PA5108 (Outer membrane protein assembly factor BamE domain-containing protein), Pseudomonas aeruginosa

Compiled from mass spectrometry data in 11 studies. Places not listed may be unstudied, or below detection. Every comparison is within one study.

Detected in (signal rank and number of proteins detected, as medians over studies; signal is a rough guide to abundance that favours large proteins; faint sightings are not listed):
* cultured cells (Pseudomonas aeruginosa with Pseudomonas phage WCHPA-P1); #1000 of 3400 (1 study)
* cultured cells; #1100 of 3100 (8 studies, middle half 910 to 1400)
* cultured cells (Pseudomonas aeruginosa with Pseudomonas phage phiKZ); #1400 of 2700 (1 study)

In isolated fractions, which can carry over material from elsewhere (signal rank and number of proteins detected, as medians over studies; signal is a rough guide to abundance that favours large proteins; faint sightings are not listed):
* cultured cells, membranes; #110 of 430 (1 study)

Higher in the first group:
* hydrogen peroxide (2 h) vs untreated 2 h control, in Pseudomonas aeruginosa clinical isolate LESB58 grown in cation-adjusted Mueller-Hinton broth: 1.5x (n=4)
* carbenicillin (4 h) vs untreated 4 h control, in Pseudomonas aeruginosa clinical isolate LESB58 grown in cation-adjusted Mueller-Hinton broth: 11x (n=4)